## DMAC2L – Distal membrane arm assembly component 2 like in Macaca fascicularis [A0A7N9CIX1]

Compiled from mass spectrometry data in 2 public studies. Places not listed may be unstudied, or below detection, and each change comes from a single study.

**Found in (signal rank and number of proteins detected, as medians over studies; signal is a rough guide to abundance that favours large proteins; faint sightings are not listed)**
sperm: no. 560 of 1500 (1 study)
cerebral cortex: no. 2400 of 5300 (1 study)
spinal cord: no. 3400 of 5200 (1 study)